## PA14_43030 – Type VI secretion system contractile sheath large subunit, Pseudomonas aeruginosa

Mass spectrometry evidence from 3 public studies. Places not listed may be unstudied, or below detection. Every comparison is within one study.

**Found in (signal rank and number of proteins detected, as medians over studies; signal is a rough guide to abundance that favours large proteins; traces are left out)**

* pellicle biofilm; rank 74 of 1800 (1 study)

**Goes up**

* nutrient-replete growth vs 48 h nitrogen starvation [Pseudomonas aeruginosa UCBPP-PA14 cells in MOPS minimal medium]: quantified only in Nutrient replete (n=4)

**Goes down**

* 10 µM calprotectin vs untreated [Pseudomonas aeruginosa PA14 cells grown in metal-replete chemically defined medium]: 2.7-fold (n=5)